## Caenorhabditis elegans CELE_Y47D3A.29, DNA polymerase

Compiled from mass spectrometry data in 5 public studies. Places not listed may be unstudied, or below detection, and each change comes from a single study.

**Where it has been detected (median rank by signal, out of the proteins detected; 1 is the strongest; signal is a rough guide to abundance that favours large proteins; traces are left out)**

- whole organism: no. 2400 of 3800 (1 study)
- whole body: no. 3100 of 5100 (2 studies, 2800 to 3400)

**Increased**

- day 15 vs day 1 of adulthood, wild type [whole adult C. elegans worms]: 2-fold (n=4)
- adult day 12 vs adult day 2, both control RNAi [whole adult Caenorhabditis elegans worms fed E. coli HT115]: 1.7-fold (n=5)

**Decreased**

- UV-B (60 mJ/cm2, 6 h) vs mock treatment [whole L1 larvae of Caenorhabditis elegans (wild type N2)]: 2-fold (n=5)
- UV-B (60 mJ/cm2, 6 h) vs mock treatment [whole L1 larvae of Caenorhabditis elegans lin-52(n771) mutants]: 2.3-fold (n=5)